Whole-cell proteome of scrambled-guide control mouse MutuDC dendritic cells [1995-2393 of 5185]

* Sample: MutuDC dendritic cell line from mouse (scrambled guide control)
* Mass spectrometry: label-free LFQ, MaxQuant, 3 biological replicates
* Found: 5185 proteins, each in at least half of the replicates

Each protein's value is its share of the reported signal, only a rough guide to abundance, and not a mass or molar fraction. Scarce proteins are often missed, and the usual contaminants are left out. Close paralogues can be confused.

Med14 (Mediator of RNA polymerase II transcription subunit 14): 41 ppm; Xpot (Exportin-T): 41 ppm; Baz2a (Bromodomain adjacent to zinc finger domain protein 2A): 41 ppm; Ints3 (Integrator complex subunit 3): 41 ppm; Rpf2 (Ribosome production factor 2 homolog): 41 ppm; Scamp3 (Secretory carrier-associated membrane protein 3): 41 ppm; Ints4 (Integrator complex subunit 4): 41 ppm; Itsn1 (Intersectin-1): 41 ppm; Sfr1 (Swi5-dependent recombination DNA repair protein 1 homolog): 41 ppm; Bccip (BRCA2 and CDKN1A-interacting protein): 41 ppm; Tmx3 (Protein disulfide-isomerase TMX3): 41 ppm; Tnpo2 (Transportin-2): 41 ppm.
Ssbp1 (Single-stranded DNA-binding protein, mitochondrial): 41 ppm; Haao (3-hydroxyanthranilate 3,4-dioxygenase): 41 ppm; Pip4k2c (Phosphatidylinositol 5-phosphate 4-kinase type-2 gamma): 41 ppm; Luc7l (Putative RNA-binding protein Luc7-like 1): 41 ppm; Kynu (Kynureninase): 41 ppm; Ipo11 (Importin-11): 41 ppm; Dap3 (Small ribosomal subunit protein mS29): 41 ppm; Rbm12 (RNA-binding protein 12): 41 ppm; Hsbp1 (Heat shock factor-binding protein 1): 40 ppm; Sap18 (Histone deacetylase complex subunit SAP18): 40 ppm; Mtx2 (Metaxin-2): 40 ppm; Pdcd10 (Programmed cell death protein 10): 40 ppm.
Ctr9 (RNA polymerase-associated protein CTR9 homolog): 40 ppm; Crnkl1 (Crooked neck-like protein 1): 40 ppm; Adgre5 (Adhesion G protein-coupled receptor E5): 40 ppm; Nagk (N-acetyl-D-glucosamine kinase): 40 ppm; Trafd1 (TRAF-type zinc finger domain-containing protein 1): 40 ppm; Rbm10 (RNA-binding protein 10): 40 ppm; Ppih (Peptidyl-prolyl cis-trans isomerase H): 40 ppm; Pcid2 (PCI domain-containing protein 2): 40 ppm; Nup58 (Nucleoporin p58/p45): 40 ppm; Naa40 (N-alpha-acetyltransferase 40): 40 ppm; Gnl1 (Guanine nucleotide-binding protein-like 1): 40 ppm; Clptm1 (Putative lipid scramblase CLPTM1): 40 ppm.
Gys1 (Glycogen [starch] synthase, muscle): 40 ppm; Fnta (Protein farnesyltransferase/geranylgeranyltransferase type-1 subunit alpha): 40 ppm; Khdc4 (KH homology domain-containing protein 4): 40 ppm; Rab3gap2 (Rab3 GTPase-activating protein non-catalytic subunit): 40 ppm; Washc5 (WASH complex subunit 5): 40 ppm; Cebpz (CCAAT/enhancer-binding protein zeta): 40 ppm; Stag1 (Cohesin subunit SA-1): 40 ppm; Ptpn7 (Tyrosine-protein phosphatase non-receptor type 7): 40 ppm; Pyhin1/Ifi214 (Pyrin and HIN domain-containing protein 1): 40 ppm; Skp1 (S-phase kinase-associated protein 1): 40 ppm; Hint2 (Adenosine 5'-monophosphoramidase HINT2): 40 ppm; Bcap29 (B-cell receptor-associated protein 29): 40 ppm.
Gtf2f2 (General transcription factor IIF subunit 2): 40 ppm; Impa2 (Inositol monophosphatase 2): 40 ppm; Sp100 (Nuclear autoantigen Sp-100): 40 ppm; Slc12a9 (Solute carrier family 12 member 9): 39 ppm; Nup85 (Nuclear pore complex protein Nup85): 39 ppm; Tpx2 (Targeting protein for Xklp2): 39 ppm; Clta (Clathrin light chain A): 39 ppm; Ints1 (Integrator complex subunit 1): 39 ppm; Wdr3 (WD repeat-containing protein 3): 39 ppm; Cnpy4 (Protein canopy homolog 4): 39 ppm; Utp20 (Small subunit processome component 20 homolog): 39 ppm; Pml (Protein PML): 39 ppm.
Mtx1 (Metaxin-1): 39 ppm; Znf638 (Zinc finger protein 638): 39 ppm; Ppp1r21 (Protein phosphatase 1 regulatory subunit 21): 39 ppm; Cdc23 (Cell division cycle protein 23 homolog): 39 ppm; Nek7 (Serine/threonine-protein kinase Nek7): 39 ppm; Map7d1 (MAP7 domain-containing protein 1): 39 ppm; Ccdc93 (Coiled-coil domain-containing protein 93): 39 ppm; Dnajc10 (DnaJ homolog subfamily C member 10): 39 ppm; Purb (Transcriptional regulator protein Pur-beta): 39 ppm; Trmt2a (tRNA (uracil-5-)-methyltransferase homolog A): 39 ppm; Nhp2 (H/ACA ribonucleoprotein complex subunit 2): 39 ppm; Nsd2 (Histone-lysine N-methyltransferase NSD2): 39 ppm.
Galnt1 (Polypeptide N-acetylgalactosaminyltransferase 1): 39 ppm; Stx5 (Syntaxin-5): 39 ppm; Trrap (Transformation/transcription domain-associated protein): 39 ppm; Ly6e (Lymphocyte antigen 6E): 39 ppm; Ptpn18 (Tyrosine-protein phosphatase non-receptor type 18): 39 ppm; Ago2 (Protein argonaute-2): 39 ppm; Zc3h15 (Zinc finger CCCH domain-containing protein 15): 39 ppm; Apbb1ip (Amyloid beta A4 precursor protein-binding family B member 1-interacting protein): 38 ppm; Rhot1 (Mitochondrial Rho GTPase 1): 38 ppm; Actr1b (Beta-centractin): 38 ppm; Zmpste24 (CAAX prenyl protease 1 homolog): 38 ppm; Bzw2 (eIF5-mimic protein 1): 38 ppm.
Eci2 (Enoyl-CoA delta isomerase 2): 38 ppm; Clip2 (CAP-Gly domain-containing linker protein 2): 38 ppm; Tollip (Toll-interacting protein): 38 ppm; Clasp2 (CLIP-associating protein 2): 38 ppm; Grk6 (G protein-coupled receptor kinase 6): 38 ppm; Ppme1 (Protein phosphatase methylesterase 1): 38 ppm; Grwd1 (Glutamate-rich WD repeat-containing protein 1): 38 ppm; Cdk4 (Cyclin-dependent kinase 4): 38 ppm; Strn3 (Striatin-3): 38 ppm; Myadm (Myeloid-associated differentiation marker): 38 ppm; Dpysl5 (Dihydropyrimidinase-related protein 5): 38 ppm; Vps35l (VPS35 endosomal protein-sorting factor-like): 38 ppm.
Tbcd (Tubulin-specific chaperone D): 38 ppm; Ugdh (UDP-glucose 6-dehydrogenase): 38 ppm; Mak16 (Protein MAK16 homolog): 38 ppm; Safb (Scaffold attachment factor B1): 38 ppm; Rab5b (Ras-related protein Rab-5B): 38 ppm; Rraga/Rragb (Ras-related GTP-binding protein A): 37 ppm; Wdr43 (WD repeat-containing protein 43): 37 ppm; Smndc1 (Survival of motor neuron-related-splicing factor 30): 37 ppm; Cul5 (Cullin-5): 37 ppm; Ylpm1 (YLP motif-containing protein 1): 37 ppm; Armc10 (Armadillo repeat-containing protein 10): 37 ppm; Wipf1 (WAS/WASL-interacting protein family member 1): 37 ppm.
Pelp1 (Proline-, glutamic acid- and leucine-rich protein 1): 37 ppm; Faf1 (FAS-associated factor 1): 37 ppm; Smc5 (Structural maintenance of chromosomes protein 5): 37 ppm; Tsfm (Elongation factor Ts, mitochondrial): 37 ppm; Galnt2 (Polypeptide N-acetylgalactosaminyltransferase 2): 37 ppm; Oas3 (2'-5'-oligoadenylate synthase 3): 37 ppm; Ubxn4 (UBX domain-containing protein 4): 37 ppm; Aspscr1 (Tether containing UBX domain for GLUT4): 37 ppm; Rbm28 (RNA-binding protein 28): 37 ppm; Cdkn2aip (CDKN2A-interacting protein): 37 ppm; Ech1 (Delta(3,5)-Delta(2,4)-dienoyl-CoA isomerase, mitochondrial): 37 ppm; Pdxdc1 (Pyridoxal-dependent decarboxylase domain-containing protein 1): 37 ppm.
Hectd1 (E3 ubiquitin-protein ligase HECTD1): 37 ppm; Rab4b (Ras-related protein Rab-4B): 37 ppm; D8Ertd738e (Leydig cell tumor 10 kDa protein homolog): 37 ppm; Cops7b (COP9 signalosome complex subunit 7b): 37 ppm; Cstf1 (Cleavage stimulation factor subunit 1): 37 ppm; Stat5b (Signal transducer and activator of transcription 5B): 37 ppm; Rasa4 (Ras GTPase-activating protein 4): 37 ppm; Usp47 (Ubiquitin carboxyl-terminal hydrolase 47): 37 ppm; Trappc11 (Trafficking protein particle complex subunit 11): 37 ppm; Tom1 (Target of Myb1 membrane trafficking protein): 36 ppm; Hmgb3 (High mobility group protein B3): 36 ppm; Ivd (Isovaleryl-CoA dehydrogenase, mitochondrial): 36 ppm.
Ap2s1 (AP-2 complex subunit sigma): 36 ppm; Brk1 (Protein BRICK1): 36 ppm; Lsm14a (Protein LSM14 homolog A): 36 ppm; Exosc7 (Exosome complex exonuclease RRP42): 36 ppm; Prkcd (Protein kinase C delta type): 36 ppm; Apeh (Acylamino-acid-releasing enzyme): 36 ppm; Bola1 (BolA-like protein 1): 36 ppm; Ikzf1 (DNA-binding protein Ikaros): 36 ppm; Prpf38b (Pre-mRNA-splicing factor 38B): 36 ppm; Pfdn6 (Prefoldin subunit 6): 36 ppm; Sec11a (Signal peptidase complex catalytic subunit SEC11A): 36 ppm; Gsk3a (Glycogen synthase kinase-3 alpha): 36 ppm.
Phip (PH-interacting protein): 36 ppm; Ahcyl2 (Putative adenosylhomocysteinase 3): 36 ppm; Abhd12 (Lysophosphatidylserine lipase ABHD12): 36 ppm; Utp4 (U3 small nucleolar RNA-associated protein 4 homolog): 36 ppm; Pon2 (Serum paraoxonase/arylesterase 2): 36 ppm; Sec62 (Translocation protein SEC62): 36 ppm; Dnmt3a (DNA (cytosine-5)-methyltransferase 3A): 36 ppm; Fmnl1 (Formin-like protein 1): 36 ppm; Ncoa5 (Nuclear receptor coactivator 5): 36 ppm; Gabpa (GA-binding protein alpha chain): 36 ppm; Dna2 (DNA replication ATP-dependent helicase/nuclease DNA2): 36 ppm; Washc2 (WASH complex subunit 2): 36 ppm.
Ube2s (Ubiquitin-conjugating enzyme E2 S): 36 ppm; Noc4l (Nucleolar complex protein 4 homolog): 36 ppm; Sec63 (Translocation protein SEC63 homolog): 35 ppm; Camk2d (Calcium/calmodulin-dependent protein kinase type II subunit delta): 35 ppm; Polr2h (DNA-directed RNA polymerases I, II, and III subunit RPABC3): 35 ppm; Csnk1a1 (Casein kinase I isoform alpha): 35 ppm; Ndrg1 (Protein NDRG1): 35 ppm; Ccdc47 (PAT complex subunit CCDC47): 35 ppm; Tbrg4 (FAST kinase domain-containing protein 4): 35 ppm; Rab8b (Ras-related protein Rab-8B): 35 ppm; Fxr2 (RNA-binding protein FXR2): 35 ppm; Grcc10 (Protein C10): 35 ppm.
Aaas (Aladin): 35 ppm; Cnp (2',3'-cyclic-nucleotide 3'-phosphodiesterase): 35 ppm; Heatr5b (HEAT repeat-containing protein 5B): 35 ppm; Trmt1l (tRNA (guanine(27)-N(2))-dimethyltransferase): 35 ppm; Wdr46 (WD repeat-containing protein 46): 35 ppm; Mctp1 (Multiple C2 and transmembrane domain-containing protein 1): 35 ppm, found in 2 of 3; Bod1l (Biorientation of chromosomes in cell division protein 1-like 1): 35 ppm; Brd2 (Bromodomain-containing protein 2): 35 ppm; Tax1bp1 (Tax1-binding protein 1 homolog): 35 ppm; Ndufs7 (NADH dehydrogenase [ubiquinone] iron-sulfur protein 7, mitochondrial): 35 ppm; Pola2 (DNA polymerase alpha subunit B): 35 ppm; Irag2 (Inositol 1,4,5-triphosphate receptor associated 2): 35 ppm.
Pold2 (DNA polymerase delta subunit 2): 35 ppm; Wdr33 (pre-mRNA 3' end processing protein WDR33): 35 ppm; Snf8 (Vacuolar-sorting protein SNF8): 35 ppm; Rp2 (Protein XRP2): 35 ppm; Ube2z (Ubiquitin-conjugating enzyme E2 Z): 35 ppm; Rif1 (Telomere-associated protein RIF1): 35 ppm; Ufc1 (Ubiquitin-fold modifier-conjugating enzyme 1): 35 ppm; Nup37 (Nucleoporin Nup37): 34 ppm; Ncbp2 (Nuclear cap-binding protein subunit 2): 34 ppm; Naxe (NAD(P)H-hydrate epimerase): 34 ppm; Pde12 (2',5'-phosphodiesterase 12): 34 ppm; Ncln (BOS complex subunit NCLN): 34 ppm.
Ints7 (Integrator complex subunit 7): 34 ppm; Wdr75 (WD repeat-containing protein 75): 34 ppm; Tbc1d15 (TBC1 domain family member 15): 34 ppm; Tubg1/Tubg2 (Tubulin gamma-1 chain): 34 ppm; Utp15 (U3 small nucleolar RNA-associated protein 15 homolog): 34 ppm; Suz12 (Polycomb protein Suz12): 34 ppm; Ppa2 (Inorganic pyrophosphatase 2, mitochondrial): 34 ppm; Uba5 (Ubiquitin-like modifier-activating enzyme 5): 34 ppm; Hmga1 (High mobility group protein HMG-I/HMG-Y): 34 ppm; Cnot10 (CCR4-NOT transcription complex subunit 10): 34 ppm; Gapvd1 (GTPase-activating protein and VPS9 domain-containing protein 1): 34 ppm; Exosc4 (Exosome complex component RRP41): 34 ppm.
Ubl4a (Ubiquitin-like protein 4A): 34 ppm; Dnph1 (5-hydroxymethyl-dUMP N-hydrolase): 34 ppm; Ndufs8 (NADH dehydrogenase [ubiquinone] iron-sulfur protein 8, mitochondrial): 34 ppm; Gins4 (DNA replication complex GINS protein SLD5): 34 ppm; Ptpn23 (Tyrosine-protein phosphatase non-receptor type 23): 34 ppm; Nherf1 (Na(+)/H(+) exchange regulatory cofactor NHE-RF1): 34 ppm; Limd1 (LIM domain-containing protein 1): 34 ppm; Tcf25 (Ribosome quality control complex subunit TCF25): 34 ppm; Gipc1 (PDZ domain-containing protein GIPC1): 34 ppm; Sec16a (Protein transport protein Sec16A): 33 ppm; Kif20a (Kinesin-like protein KIF20A): 33 ppm; Dhx30 (ATP-dependent RNA helicase DHX30): 33 ppm.
Plekho2 (Pleckstrin homology domain-containing family O member 2): 33 ppm; Zpr1 (Zinc finger protein ZPR1): 33 ppm; Dhx8 (ATP-dependent RNA helicase DHX8): 33 ppm; Rps27l (Small ribosomal subunit protein eS27-like): 33 ppm; Hdgfl2 (Hepatoma-derived growth factor-related protein 2): 33 ppm; Carhsp1 (Calcium-regulated heat stable protein 1): 33 ppm; Vps18 (Vacuolar protein sorting-associated protein 18 homolog): 33 ppm; Gphn (Gephyrin): 33 ppm; Znf326 (DBIRD complex subunit ZNF326): 33 ppm; Rasa3 (Ras GTPase-activating protein 3): 33 ppm; Cwf19l1 (CWF19-like protein 1): 33 ppm; Cdk7 (Cyclin-dependent kinase 7): 33 ppm.
Zc3h4 (Zinc finger CCCH domain-containing protein 4): 33 ppm; Nubp1 (Cytosolic Fe-S cluster assembly factor NUBP1): 33 ppm; Cux1 (Homeobox protein cut-like 1): 33 ppm; Babam2 (BRISC and BRCA1-A complex member 2): 33 ppm; Appl1 (DCC-interacting protein 13-alpha): 33 ppm; Wnk1 (Serine/threonine-protein kinase WNK1): 33 ppm; Etfdh (Electron transfer flavoprotein-ubiquinone oxidoreductase, mitochondrial): 33 ppm; Emg1 (Ribosomal RNA small subunit methyltransferase NEP1): 33 ppm; Nsa2 (Ribosome biogenesis protein NSA2 homolog): 33 ppm; Fcho2 (F-BAR domain only protein 2): 33 ppm; Septin5 (Septin-5): 33 ppm; Cdc40 (Pre-mRNA-processing factor 17): 33 ppm.
Rrp1 (Ribosomal RNA processing protein 1 homolog A): 33 ppm; Ipo8 (Importin-8): 33 ppm; Mark2 (Serine/threonine-protein kinase MARK2): 33 ppm; Znf622 (Cytoplasmic 60S subunit biogenesis factor ZNF622): 33 ppm; Cers2 (Ceramide synthase 2): 33 ppm; Cdh17 (Cadherin-17): 32 ppm; Rbm8a (RNA-binding protein 8A): 32 ppm; Ppan (Suppressor of SWI4 1 homolog): 32 ppm; Rbm47 (RNA-binding protein 47): 32 ppm; Anapc5 (Anaphase-promoting complex subunit 5): 32 ppm; Wdfy3 (WD repeat and FYVE domain-containing protein 3): 32 ppm; Mcts1 (Malignant T-cell-amplified sequence 1): 32 ppm.
Dhrs7 (Dehydrogenase/reductase SDR family member 7): 32 ppm; Aim2 (Interferon-inducible protein AIM2): 32 ppm; Patl1 (Protein PAT1 homolog 1): 32 ppm; Prx (Periaxin): 32 ppm; Fam111a (Serine protease FAM111A): 32 ppm; Pnpt1 (Polyribonucleotide nucleotidyltransferase 1, mitochondrial): 32 ppm; Cryl1 (Lambda-crystallin homolog): 32 ppm; Acss1 (Acetyl-coenzyme A synthetase 2-like, mitochondrial): 32 ppm; Commd3 (COMM domain-containing protein 3): 32 ppm; Chtop (Chromatin target of PRMT1 protein): 32 ppm; Napg (Gamma-soluble NSF attachment protein): 32 ppm; Tbl2 (Transducin beta-like protein 2): 32 ppm.
Mrps22 (Small ribosomal subunit protein mS22): 32 ppm; Chaf1b (Chromatin assembly factor 1 subunit B): 32 ppm; Vps28 (Vacuolar protein sorting-associated protein 28 homolog): 32 ppm; Afg3l1 (Mitochondrial inner membrane m-AAA protease component AFG3L1): 32 ppm; Llph (Protein LLP homolog): 32 ppm; Hacd3 (Very-long-chain (3R)-3-hydroxyacyl-CoA dehydratase 3): 32 ppm; Erbin (Erbin): 32 ppm; Alg5 (Dolichyl-phosphate beta-glucosyltransferase): 32 ppm; Ripk1 (Receptor-interacting serine/threonine-protein kinase 1): 32 ppm; Lsm12 (Protein LSM12): 32 ppm; Snap23 (Synaptosomal-associated protein 23): 31 ppm; Ppm1b (Protein phosphatase 1B): 31 ppm.
Prex1 (Phosphatidylinositol 3,4,5-trisphosphate-dependent Rac exchanger 1 protein): 31 ppm; Cnnm4 (Metal transporter CNNM4): 31 ppm, found in 2 of 3; Dtymk (Thymidylate kinase): 31 ppm; Nosip (Nitric oxide synthase-interacting protein): 31 ppm; Zc3h14 (Zinc finger CCCH domain-containing protein 14): 31 ppm; Armc8 (Armadillo repeat-containing protein 8): 31 ppm; Plod1 (Procollagen-lysine,2-oxoglutarate 5-dioxygenase 1): 31 ppm; Sbf1 (Myotubularin-related protein 5): 31 ppm; Acot13 (Acyl-coenzyme A thioesterase 13): 31 ppm; Tex10 (Testis-expressed protein 10): 31 ppm; Ktn1 (Kinectin): 31 ppm; Prp4k (Serine/threonine-protein kinase PRP4 homolog): 31 ppm.
Pelo (Protein pelota homolog): 31 ppm; Cdk9 (Cyclin-dependent kinase 9): 31 ppm; Cox17 (Cytochrome c oxidase copper chaperone): 31 ppm; Cep55 (Centrosomal protein of 55 kDa): 31 ppm; Ufl1 (E3 UFM1-protein ligase 1): 31 ppm; Ptk2 (Focal adhesion kinase 1): 31 ppm; Agfg1 (Arf-GAP domain and FG repeat-containing protein 1): 31 ppm; Nup88 (Nuclear pore complex protein Nup88): 31 ppm; Otud4 (OTU domain-containing protein 4): 31 ppm; Sltm (SAFB-like transcription modulator): 31 ppm; Ccdc88a (Girdin): 31 ppm; Ppp1r8 (Nuclear inhibitor of protein phosphatase 1): 31 ppm.
Tax1bp3 (Tax1-binding protein 3): 31 ppm; Acp6 (Lysophosphatidic acid phosphatase type 6): 31 ppm; Atp6v1f (V-type proton ATPase subunit F): 30 ppm; Stk38 (Serine/threonine-protein kinase 38): 30 ppm; Glmp (Glycosylated lysosomal membrane protein): 30 ppm; Rtf1 (RNA polymerase-associated protein RTF1 homolog): 30 ppm; Nsd3 (Histone-lysine N-methyltransferase NSD3): 30 ppm; Dido1 (Death-inducer obliterator 1): 30 ppm; Tor1b (Torsin-1B): 30 ppm; Ccdc22 (Coiled-coil domain-containing protein 22): 30 ppm; Eefsec (Selenocysteine-specific elongation factor): 30 ppm; Ints9 (Integrator complex subunit 9): 30 ppm.
Mob4 (MOB-like protein phocein): 30 ppm; Virma (Protein virilizer homolog): 30 ppm; Vps26b (Vacuolar protein sorting-associated protein 26B): 30 ppm; Myo5a (Unconventional myosin-Va): 30 ppm; Cit (Citron Rho-interacting kinase): 30 ppm; Stat2 (Signal transducer and activator of transcription 2): 30 ppm; Thoc5 (THO complex subunit 5 homolog): 30 ppm; Fmnl2 (Formin-like protein 2): 30 ppm; Haus5 (HAUS augmin-like complex subunit 5): 30 ppm; Ampd2 (AMP deaminase 2): 30 ppm; Arid2 (AT-rich interactive domain-containing protein 2): 30 ppm; Nup188 (Nucleoporin NUP188): 30 ppm.
Kat7 (Histone acetyltransferase KAT7): 30 ppm; Prpf38a (Pre-mRNA-splicing factor 38A): 30 ppm; Ddx54 (ATP-dependent RNA helicase DDX54): 30 ppm; Dock7 (Dedicator of cytokinesis protein 7): 30 ppm; Apmap (Adipocyte plasma membrane-associated protein): 30 ppm; Ash2l (Set1/Ash2 histone methyltransferase complex subunit ASH2): 30 ppm; Edc3 (Enhancer of mRNA-decapping protein 3): 30 ppm; Ppm1a (Protein phosphatase 1A): 29 ppm; Timm8b (Mitochondrial import inner membrane translocase subunit Tim8 B): 29 ppm; Dnajb6 (DnaJ homolog subfamily B member 6): 29 ppm; Pstpip2 (Proline-serine-threonine phosphatase-interacting protein 2): 29 ppm; Nol7 (U3 small nucleolar RNA-associated protein NOL7): 29 ppm.
Eif4g3 (Eukaryotic translation initiation factor 4 gamma 3): 29 ppm; Mrps7 (Small ribosomal subunit protein uS7m): 29 ppm; Cct6b (T-complex protein 1 subunit zeta-2): 29 ppm; Ppp2r1b (Serine/threonine-protein phosphatase 2A 65 kDa regulatory subunit A beta isoform): 29 ppm; Fam50a (Protein FAM50A): 29 ppm; Polr2e (DNA-directed RNA polymerases I, II, and III subunit RPABC1): 29 ppm; Atp5mj (ATP synthase F(0) complex subunit j, mitochondrial): 29 ppm; Ndufb11 (NADH dehydrogenase [ubiquinone] 1 beta subcomplex subunit 11, mitochondrial): 29 ppm; Nedd8 (Ubiquitin-like protein NEDD8): 29 ppm; Fgl2 (Fibroleukin): 29 ppm; Trmt1 (tRNA (guanine(26)-N(2))-dimethyltransferase): 29 ppm; Wdr37 (WD repeat-containing protein 37): 29 ppm.
Cops7a (COP9 signalosome complex subunit 7a): 29 ppm; Lsm1 (U6 snRNA-associated Sm-like protein LSm1): 29 ppm; Arid1b (AT-rich interactive domain-containing protein 1B): 29 ppm; Arpc5l (Actin-related protein 2/3 complex subunit 5-like protein): 29 ppm; Nfs1 (Cysteine desulfurase): 29 ppm; Cc2d1b (Coiled-coil and C2 domain-containing protein 1B): 29 ppm; Akr7a2 (Aflatoxin B1 aldehyde reductase member 2): 29 ppm; Stxbp3 (Syntaxin-binding protein 3): 29 ppm; Cycs (Cytochrome c, somatic): 29 ppm; Mpdu1 (Mannose-P-dolichol utilization defect 1 protein): 29 ppm; Rnf2 (E3 ubiquitin-protein ligase RING2): 29 ppm; Ptpn2 (Tyrosine-protein phosphatase non-receptor type 2): 29 ppm.
Znf609 (Zinc finger protein 609): 29 ppm, found in 2 of 3; Magt1 (Dolichyl-diphosphooligosaccharide--protein glycosyltransferase subunit MAGT1): 29 ppm; Mta3 (Metastasis-associated protein MTA3): 29 ppm; Morf4l1 (Mortality factor 4-like protein 1): 29 ppm; Trnt1 (CCA tRNA nucleotidyltransferase 1, mitochondrial): 29 ppm; Psmg4 (Proteasome assembly chaperone 4): 29 ppm; Htt (Huntingtin): 29 ppm; Wdr6 (tRNA (34-2'-O)-methyltransferase regulator WDR6): 29 ppm; Arfgef1 (Brefeldin A-inhibited guanine nucleotide-exchange protein 1): 29 ppm; Toe1 (Target of EGR1 protein 1): 29 ppm; Tbk1 (Serine/threonine-protein kinase TBK1): 29 ppm; Pold3 (DNA polymerase delta subunit 3): 29 ppm.
Bicd2 (Protein bicaudal D homolog 2): 29 ppm; Dpp9 (Dipeptidyl peptidase 9): 28 ppm; Timm9 (Mitochondrial import inner membrane translocase subunit Tim9): 28 ppm; Prkag1 (5'-AMP-activated protein kinase subunit gamma-1): 28 ppm; Grhpr (Glyoxylate reductase/hydroxypyruvate reductase): 28 ppm; Rabep2 (Rab GTPase-binding effector protein 2): 28 ppm; Spats2 (Spermatogenesis-associated serine-rich protein 2): 28 ppm; Tk1 (Thymidine kinase, cytosolic): 28 ppm; Hsdl1 (Inactive hydroxysteroid dehydrogenase-like protein 1): 28 ppm; Smc6 (Structural maintenance of chromosomes protein 6): 28 ppm; Them6 (Protein THEM6): 28 ppm; Ptgr3 (Prostaglandin reductase-3): 28 ppm.
Ppp1r11 (E3 ubiquitin-protein ligase PPP1R11): 28 ppm; Cdc16 (Cell division cycle protein 16 homolog): 28 ppm; Rbbp6 (E3 ubiquitin-protein ligase RBBP6): 28 ppm; Golph3 (Golgi phosphoprotein 3): 28 ppm; Gna13 (Guanine nucleotide-binding protein subunit alpha-13): 28 ppm; Trmt112 (Multifunctional methyltransferase subunit TRM112-like protein): 28 ppm; Pik3cd (Phosphatidylinositol 4,5-bisphosphate 3-kinase catalytic subunit delta isoform): 28 ppm; Mgat2 (Alpha-1,6-mannosyl-glycoprotein 2-beta-N-acetylglucosaminyltransferase): 28 ppm; Drap1 (Dr1-associated corepressor): 28 ppm; Rap1b (Ras-related protein Rap-1b): 28 ppm; Mrpl1 (Large ribosomal subunit protein uL1m): 28 ppm; Npepl1 (Probable aminopeptidase NPEPL1): 28 ppm.
Dnaja3 (DnaJ homolog subfamily A member 3, mitochondrial): 28 ppm; Rock1 (Rho-associated protein kinase 1): 28 ppm; Relch (RAB11-binding protein RELCH): 28 ppm.